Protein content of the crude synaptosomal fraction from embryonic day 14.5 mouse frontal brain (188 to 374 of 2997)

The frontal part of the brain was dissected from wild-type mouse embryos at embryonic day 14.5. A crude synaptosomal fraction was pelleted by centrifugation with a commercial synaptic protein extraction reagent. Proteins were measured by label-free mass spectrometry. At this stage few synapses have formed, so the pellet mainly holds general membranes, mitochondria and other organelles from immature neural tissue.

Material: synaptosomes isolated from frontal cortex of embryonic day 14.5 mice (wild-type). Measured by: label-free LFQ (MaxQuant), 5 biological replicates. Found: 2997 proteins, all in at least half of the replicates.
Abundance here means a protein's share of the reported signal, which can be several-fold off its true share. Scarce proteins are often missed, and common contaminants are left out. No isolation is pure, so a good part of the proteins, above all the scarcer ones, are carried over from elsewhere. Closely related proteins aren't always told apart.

rank	gene name	description	abundance (%)	found in
188	Gnb2	Guanine nucleotide-binding protein G(I)/G(S)/G(T) subunit beta-2	0.12	5/5
189	Atp5mg	ATP synthase F(0) complex subunit g, mitochondrial	0.12	5/5
190	Rps24	Small ribosomal subunit protein eS24	0.12	5/5
191	Sdha	Succinate dehydrogenase [ubiquinone] flavoprotein subunit, mitochondrial	0.12	5/5
192	Ndufa4	Cytochrome c oxidase subunit NDUFA4	0.12	5/5
193	Ywhab	14-3-3 protein beta/alpha	0.11	5/5
194	Idh2	Isocitrate dehydrogenase [NADP], mitochondrial	0.11	5/5
195	Ptges3	Prostaglandin E synthase 3	0.11	5/5
196	Rpl38	Large ribosomal subunit protein eL38	0.11	5/5
197	Rpl28	Large ribosomal subunit protein eL28	0.11	4/5
198	Stip1	Stress-induced-phosphoprotein 1	0.11	5/5
199	H1-4	Histone H1.4	0.11	5/5
200	Atp5pd	ATP synthase peripheral stalk subunit d, mitochondrial	0.11	5/5
201	Fkbp3	Peptidyl-prolyl cis-trans isomerase FKBP3	0.11	5/5
202	Srsf3	Serine/arginine-rich splicing factor 3	0.11	5/5
203	Cox6c	Cytochrome c oxidase subunit 6C	0.11	5/5
204	Gpc1	Glypican-1	0.11	5/5
205	Cdh2	Cadherin-2	0.11	5/5
206	Ipo5	Importin-5	0.1	5/5
207	Septin7	Septin-7	0.1	5/5
208	Rab2a	Ras-related protein Rab-2A	0.1	5/5
209	Alb	Albumin	0.1	5/5
210	Ctnnb1	Catenin beta-1	0.1	5/5
211	P4hb	Protein disulfide-isomerase	0.1	5/5
212	Ranbp1	Ran-specific GTPase-activating protein	0.1	5/5
213	Cltc	Clathrin heavy chain 1	0.1	5/5
214	Pfn1	Profilin-1	0.1	5/5
215	St13	Hsc70-interacting protein	0.1	5/5
216	Sod1	Superoxide dismutase [Cu-Zn]	0.1	5/5
217	Fis1	Mitochondrial fission 1 protein	0.099	5/5
218	Fkbp1a	Peptidyl-prolyl cis-trans isomerase FKBP1A	0.099	5/5
219	Hadha	Trifunctional enzyme subunit alpha, mitochondrial	0.098	5/5
220	Fasn	Fatty acid synthase	0.098	5/5
221	Ldhb	L-lactate dehydrogenase B chain	0.097	5/5
222	Dnm2	Dynamin-2	0.097	5/5
223	Rpl35a	Large ribosomal subunit protein eL33	0.096	5/5
224	G3bp2	Ras GTPase-activating protein-binding protein 2	0.096	5/5
225	Stx12	Syntaxin-12	0.096	5/5
226	Mdh1	Malate dehydrogenase, cytoplasmic	0.095	5/5
227	Fabp5	Fatty acid-binding protein 5	0.095	5/5
228	Slc25a13	Electrogenic aspartate/glutamate antiporter SLC25A13, mitochondrial	0.094	5/5
229	Fus	RNA-binding protein FUS	0.093	5/5
230	Immt	MICOS complex subunit Mic60	0.093	5/5
231	Ppib	Peptidyl-prolyl cis-trans isomerase B	0.093	5/5
232	Cxadr	Coxsackievirus and adenovirus receptor homolog	0.093	5/5
233	Sfpq	Splicing factor, proline- and glutamine-rich	0.092	5/5
234	Hnrnpa2b1	Heterogeneous nuclear ribonucleoproteins A2/B1	0.092	5/5
235	Mapre1	Microtubule-associated protein RP/EB family member 1	0.092	5/5
236	Ncl	Nucleolin	0.091	5/5
237	Rab14	Ras-related protein Rab-14	0.091	5/5
238	Ewsr1	RNA-binding protein EWS	0.091	5/5
239	Rac1	Ras-related C3 botulinum toxin substrate 1	0.091	5/5
240	Ywhah	14-3-3 protein eta	0.089	5/5
241	Sdhb	Succinate dehydrogenase [ubiquinone] iron-sulfur subunit, mitochondrial	0.089	5/5
242	Septin2	Septin-2	0.089	5/5
243	Tufm	Elongation factor Tu, mitochondrial	0.089	5/5
244	Hsd17b4	Peroxisomal multifunctional enzyme type 2	0.088	5/5
245	Rab11b/Rab11a	Ras-related protein Rab-11B	0.088	5/5
246	Hnrnpa0	Heterogeneous nuclear ribonucleoprotein A0	0.088	5/5
247	Uqcr10	Cytochrome b-c1 complex subunit 9	0.087	5/5
248	Tkt	Transketolase	0.087	5/5
249	Efnb1	Ephrin-B1	0.087	5/5
250	Rbm3	RNA-binding protein 3	0.086	5/5
251	Anp32a	Acidic leucine-rich nuclear phosphoprotein 32 family member A	0.086	5/5
252	Gnai3	Guanine nucleotide-binding protein G(i) subunit alpha-3	0.086	5/5
253	Marcksl1	MARCKS-related protein	0.085	5/5
254	Hsd17b10	3-hydroxyacyl-CoA dehydrogenase type-2	0.085	5/5
255	Phgdh	D-3-phosphoglycerate dehydrogenase	0.084	5/5
256	Cyc1	Cytochrome c1, heme protein, mitochondrial	0.082	5/5
257	Gap43	Neuromodulin	0.082	5/5
258	Pfn2	Profilin-2	0.081	5/5
259	C1qbp	Complement component 1 Q subcomponent-binding protein, mitochondrial	0.081	5/5
260	Tubb6	Tubulin beta-6 chain	0.08	5/5
261	Acly	ATP-citrate synthase	0.08	5/5
262	Dstn	Destrin	0.08	5/5
263	Ddx3x/D1Pas1	ATP-dependent RNA helicase DDX3X	0.08	5/5
264	Echs1	Enoyl-CoA hydratase, mitochondrial	0.079	5/5
265	H1-2	Histone H1.2	0.079	5/5
266	Cap1	Adenylyl cyclase-associated protein 1	0.079	5/5
267	Rhoa	Transforming protein RhoA	0.079	5/5
268	Ptbp2	Polypyrimidine tract-binding protein 2	0.077	5/5
269	Btf3	Transcription factor BTF3	0.077	5/5
270	Gnaq	Guanine nucleotide-binding protein G(q) subunit alpha	0.077	5/5
271	Abi1	Abl interactor 1	0.076	5/5
272	Psma6	Proteasome subunit alpha type-6	0.076	5/5
273	Atp5me	ATP synthase F(0) complex subunit e, mitochondrial	0.076	5/5
274	Gpc4	Glypican-4	0.075	5/5
275	Farsa	Phenylalanine--tRNA ligase alpha subunit	0.075	5/5
276	Psma5	Proteasome subunit alpha type-5	0.074	5/5
277	Gdi2	Rab GDP dissociation inhibitor beta	0.074	5/5
278	Pcna	Proliferating cell nuclear antigen	0.074	5/5
279	Rab3d	Ras-related protein Rab-3D	0.073	5/5
280	Anp32b	Acidic leucine-rich nuclear phosphoprotein 32 family member B	0.073	5/5
281	Lrrc59	Leucine-rich repeat-containing protein 59	0.073	5/5
282	Tf	Serotransferrin	0.072	5/5
283	Ddx5	Probable ATP-dependent RNA helicase DDX5	0.072	5/5
284	Rpl32	Large ribosomal subunit protein eL32	0.072	5/5
285	Chchd2	Coiled-coil-helix-coiled-coil-helix domain-containing protein 2	0.071	5/5
286	Ndufa6	NADH dehydrogenase [ubiquinone] 1 alpha subcomplex subunit 6	0.071	5/5
287	H1-5	Histone H1.5	0.07	5/5
288	Dld	Dihydrolipoyl dehydrogenase, mitochondrial	0.07	5/5
289	Adh5	Alcohol dehydrogenase class-3	0.07	5/5
290	Rab7a	Ras-related protein Rab-7a	0.07	5/5
291	Ddx6	Probable ATP-dependent RNA helicase DDX6	0.069	5/5
292	Prdx3	Thioredoxin-dependent peroxide reductase, mitochondrial	0.068	5/5
293	Flna	Filamin-A	0.068	5/5
294	Ina	Alpha-internexin	0.068	5/5
295	Actr1a	Alpha-centractin	0.068	5/5
296	Shroom2	Protein Shroom2	0.067	4/5
297	H1f10	H1 histone family, member X	0.067	5/5
298	Ndufs1	NADH-ubiquinone oxidoreductase 75 kDa subunit, mitochondrial	0.067	5/5
299	Ptma	Prothymosin alpha	0.067	3/5
300	Mtch2	Mitochondrial carrier homolog 2	0.066	4/5
301	Acat2	Acetyl-CoA acetyltransferase, cytosolic	0.066	5/5
302	Ddah2	Putative hydrolase DDAH2	0.066	5/5
303	Shmt2	Serine hydroxymethyltransferase, mitochondrial	0.066	5/5
304	Eif4b	Eukaryotic translation initiation factor 4B	0.066	5/5
305	Pdia4	Protein disulfide-isomerase A4	0.066	5/5
306	Nono	Non-POU domain-containing octamer-binding protein	0.066	5/5
307	Bdh1	D-beta-hydroxybutyrate dehydrogenase, mitochondrial	0.065	5/5
308	Oxct1	Succinyl-CoA:3-ketoacid coenzyme A transferase 1, mitochondrial	0.065	5/5
309	Slc1a3	Excitatory amino acid transporter 1	0.064	5/5
310	Eif2s1	Eukaryotic translation initiation factor 2 subunit 1	0.063	5/5
311	Sptbn2	Spectrin beta chain	0.063	5/5
312	Upf1	Regulator of nonsense transcripts 1	0.063	5/5
313	Idh3a	Isocitrate dehydrogenase [NAD] subunit alpha, mitochondrial	0.063	5/5
314	Hmgb2	High mobility group protein B2	0.062	5/5
315	Nedd4	E3 ubiquitin-protein ligase NEDD4	0.062	5/5
316	Snd1	Staphylococcal nuclease domain-containing protein 1	0.061	5/5
317	Gdi1	Rab GDP dissociation inhibitor alpha	0.061	5/5
318	Gpm6a	Neuronal membrane glycoprotein M6-a	0.061	5/5
319	Cdv3	Protein CDV3	0.061	5/5
320	Tubb4a	Tubulin beta-4A chain	0.061	5/5
321	Vars1	Valine--tRNA ligase	0.061	5/5
322	Coro1c	Coronin-1C	0.061	5/5
323	Kpnb1	Importin subunit beta-1	0.061	5/5
324	Nme1	Nucleoside diphosphate kinase A	0.06	5/5
325	Pdha1	Pyruvate dehydrogenase E1 component subunit alpha, somatic form, mitochondrial	0.06	5/5
326	Fkbp4	Peptidyl-prolyl cis-trans isomerase FKBP4	0.059	5/5
327	Actr3	Actin-related protein 3	0.059	5/5
328	Vps13a	Intermembrane lipid transfer protein VPS13A	0.059	5/5
329	Dync1h1	Cytoplasmic dynein 1 heavy chain 1	0.059	5/5
330	Psmb5	Proteasome subunit beta type-5	0.059	5/5
331	Suclg1	Succinate--CoA ligase [ADP/GDP-forming] subunit alpha, mitochondrial	0.059	5/5
332	Dars1	Aspartate--tRNA ligase, cytoplasmic	0.058	5/5
333	Pdhb	Pyruvate dehydrogenase E1 component subunit beta, mitochondrial	0.058	5/5
334	Rplp1	Large ribosomal subunit protein P1	0.058	5/5
335	Ctnna1	Catenin alpha-1	0.058	5/5
336	Eif5a	Eukaryotic translation initiation factor 5A-1	0.058	5/5
337	Ythdf2	YTH domain-containing family protein 2	0.058	5/5
338	Gnas	Guanine nucleotide-binding protein G(s) subunit alpha isoforms short	0.058	5/5
339	Atp6v1b2	V-type proton ATPase subunit B, brain isoform	0.058	5/5
340	Idh1	Isocitrate dehydrogenase [NADP] cytoplasmic	0.058	5/5
341	Cand1	Cullin-associated NEDD8-dissociated protein 1	0.058	5/5
342	Eif4h	Eukaryotic translation initiation factor 4H	0.058	5/5
343	Rpn1	Dolichyl-diphosphooligosaccharide--protein glycosyltransferase subunit 1	0.057	5/5
344	Psma7	Proteasome subunit alpha type-7	0.057	5/5
345	Hint1	Adenosine 5'-monophosphoramidase HINT1	0.057	5/5
346	Oat	Ornithine aminotransferase, mitochondrial	0.057	5/5
347	Ahcy	Adenosylhomocysteinase	0.057	5/5
348	Rtn3	Reticulon-3	0.057	5/5
349	Etfa	Electron transfer flavoprotein subunit alpha, mitochondrial	0.056	5/5
350	Myh10	Myosin-10	0.056	5/5
351	Stxbp1	Syntaxin-binding protein 1	0.056	5/5
352	Psat1	Phosphoserine aminotransferase	0.056	5/5
353	Aldh2	Aldehyde dehydrogenase, mitochondrial	0.055	5/5
354	Rps15	Small ribosomal subunit protein uS19	0.055	5/5
355	Slc3a2	Amino acid transporter heavy chain SLC3A2	0.055	5/5
356	Rala	Ras-related protein Ral-A	0.055	5/5
357	Rps27l	Small ribosomal subunit protein eS27-like	0.055	5/5
358	Edf1	Endothelial differentiation-related factor 1	0.055	5/5
359	Park7	Parkinson disease protein 7 homolog	0.054	5/5
360	Hspa4	Heat shock 70 kDa protein 4	0.054	5/5
361	Btf3l4	Transcription factor BTF3 homolog 4	0.054	5/5
362	Aldoc	Fructose-bisphosphate aldolase C	0.054	5/5
363	Glud1	Glutamate dehydrogenase 1, mitochondrial	0.054	5/5
364	Igf2bp3	Insulin-like growth factor 2 mRNA-binding protein 3	0.054	5/5
365	Hnrnpa3	Heterogeneous nuclear ribonucleoprotein A3	0.053	5/5
366	Atp1a1	Sodium/potassium-transporting ATPase subunit alpha-1	0.053	5/5
367	Uqcrfs1	Cytochrome b-c1 complex subunit Rieske, mitochondrial	0.053	5/5
368	Prdx6	Peroxiredoxin-6	0.053	5/5
369	Psmb6	Proteasome subunit beta type-6	0.053	5/5
370	Cnn3	Calponin-3	0.053	5/5
371	Elavl2	ELAV-like protein 2	0.052	5/5
372	Usp5	Ubiquitin carboxyl-terminal hydrolase 5	0.052	5/5
373	Gsk3b	Glycogen synthase kinase-3 beta	0.052	5/5
374	Cyb5r3	NADH-cytochrome b5 reductase 3	0.052	5/5